# Akkermansia muciniphila Small ribosomal subunit protein uS15 (rpsO)

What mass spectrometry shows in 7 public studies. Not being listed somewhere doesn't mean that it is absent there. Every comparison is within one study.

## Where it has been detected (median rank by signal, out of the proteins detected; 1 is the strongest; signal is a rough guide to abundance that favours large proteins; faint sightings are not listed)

* cultured cells: no. 170 of 1400 (5 studies, 77 to 820)
* feces (Mus musculus with Bacteroides caecimuris with Akkermansia muciniphila): no. 1400 of 3900 (1 study)

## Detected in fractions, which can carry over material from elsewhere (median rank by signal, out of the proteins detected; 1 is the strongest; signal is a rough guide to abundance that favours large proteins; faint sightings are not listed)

* cultured cells, extracellular vesicles: no. 320 of 1400 (2 studies, 290 to 360)
* cultured cells, EV-free supernatant: no. 310 of 1000 (1 study)

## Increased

* added Akkermansia muciniphila vs Bacteroides caecimuris alone, in control mice, in feces of gnotobiotic mice colonized with Bacteroides caecimuris: quantified only in wild type, +Akkermansia (n=6)
* added Akkermansia muciniphila vs Bacteroides caecimuris alone, in Hsp60-deleted mice, in feces of gnotobiotic mice colonized with Bacteroides caecimuris: quantified only in Hsp60 deletion, +Akkermansia (n=6)